Arabidopsis thaliana CURT1C (Protein CURVATURE THYLAKOID 1C, chloroplastic)

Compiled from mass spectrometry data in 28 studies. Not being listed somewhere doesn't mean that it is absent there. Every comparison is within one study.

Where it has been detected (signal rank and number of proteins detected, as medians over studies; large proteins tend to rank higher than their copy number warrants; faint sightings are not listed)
- rosette: no. 610 of 4600 (2 studies, 480 to 730)
- whole plant: no. 1200 of 4500 (4 studies, 800 to 2200)
- leaf: no. 940 of 2500 (5 studies, 520 to 1400)
- shoot: no. 1500 of 6000 (3 studies, 1100 to 1800)
- seedling: no. 1400 of 4100 (8 studies, middle half 1300 to 2200)
- seed: no. 3700 of 7800 (1 study)

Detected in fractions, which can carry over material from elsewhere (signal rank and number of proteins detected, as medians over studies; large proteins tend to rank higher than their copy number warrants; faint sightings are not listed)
- shoot, thylakoids: no. 120 of 2600 (1 study)
- chloroplasts: no. 160 of 3700 (1 study)
- leaf, membranes: no. 130 of 1500 (1 study)
- leaf, thylakoid membranes: no. 130 of 1100 (3 studies, 91 to 300)

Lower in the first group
- pNHP1 line vs wild type, in leaves of 28-day-old Arabidopsis thaliana plants: 1.6× (n=3)
- pNHP2 line vs wild type, in leaves of 28-day-old Arabidopsis thaliana plants: 1.7× (n=3)
- gun1-101 clpc1 double mutant (20 days) vs wild type (11 days), in seedlings of Arabidopsis thaliana Col-0: 1.9× (n=3)
- lincomycin vs untreated, in Col-0, in 6-day-old Arabidopsis thaliana Col-0 seedlings: 5.2× (n=3)